Glutamyl-tRNA(Gln) amidotransferase subunit D (gatD) in Methanococcus maripaludis [P61400]

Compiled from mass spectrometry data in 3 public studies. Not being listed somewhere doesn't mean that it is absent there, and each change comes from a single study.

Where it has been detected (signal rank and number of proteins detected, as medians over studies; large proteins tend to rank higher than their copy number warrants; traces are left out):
  cultured cells	#400 of 730 (3 studies, 270 to 420)
  cultured cells (Methanococcus maripaludis with Desulfovibrio vulgaris)	#1600 of 3000 (1 study)

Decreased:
  HR2 coculture sample 1000 vs ancestral coculture — syntrophic coculture of Methanococcus maripaludis and Desulfovibrio vulgaris — 1.6-fold (n=5)